== Gallus gallus Queuine tRNA-ribosyltransferase accessory subunit 2 (QTRT2) ==

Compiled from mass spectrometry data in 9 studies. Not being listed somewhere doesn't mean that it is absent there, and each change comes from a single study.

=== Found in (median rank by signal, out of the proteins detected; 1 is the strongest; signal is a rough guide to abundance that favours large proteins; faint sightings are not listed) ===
  DT40 cells — no. 1100 of 5100 (2 studies, 970 to 1300)
  liver — no. 1500 of 5300 (1 study)
  chondrogenic micromass culture — no. 2100 of 5900 (1 study)
  midbrain — no. 2200 of 5800 (1 study)
  DF-1 cells — no. 1600 of 2800 (1 study)
  DF-1 cells (Gallus gallus with Infectious bursal disease virus) — no. 1700 of 2900 (1 study)
  embryonic fibroblasts — no. 1600 of 2300 (1 study)
  bursa of Fabricius (Gallus gallus with Reticuloendotheliosis virus) — no. 2500 of 5600 (1 study)
  brain — no. 3500 of 6300 (1 study)

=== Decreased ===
  day 15 vs day 1 of chondrogenic culture [chondrogenic micromass cultures from chicken embryonic limb bud chondroprogenitor cells]: 2.4-fold (n=3)
  day 6 vs day 1 of chondrogenic culture [chondrogenic micromass cultures from chicken embryonic limb bud chondroprogenitor cells]: 1.6-fold (n=3)